Helicobacter pylori topA – DNA topoisomerase 1

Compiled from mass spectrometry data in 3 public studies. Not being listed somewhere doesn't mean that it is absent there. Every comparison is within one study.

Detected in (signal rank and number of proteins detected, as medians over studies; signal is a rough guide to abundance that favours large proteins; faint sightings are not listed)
- cultured cells | no. 630 of 1100 (3 studies, 630 to 1900)

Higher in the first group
- trypsin shaving vs no trypsin, 10 min, unfixed cells [shaving supernatant of live Helicobacter pylori strain J99 cells]: 2.1-fold (n=4)
- trypsin shaving vs no trypsin, 20 min, unfixed cells [shaving supernatant of live Helicobacter pylori strain J99 cells]: 2.6-fold (n=4)
- trypsin shaving vs no trypsin, 30 min, unfixed cells [shaving supernatant of live Helicobacter pylori strain J99 cells]: 3.8-fold (n=4)
- trypsin shaving vs no trypsin, 10 min, PFA-fixed cells [shaving supernatant of live Helicobacter pylori strain J99 cells]: 1.8-fold (n=4)
- trypsin shaving vs no trypsin, 30 min, PFA-fixed cells [shaving supernatant of live Helicobacter pylori strain J99 cells]: 1.5-fold (n=4)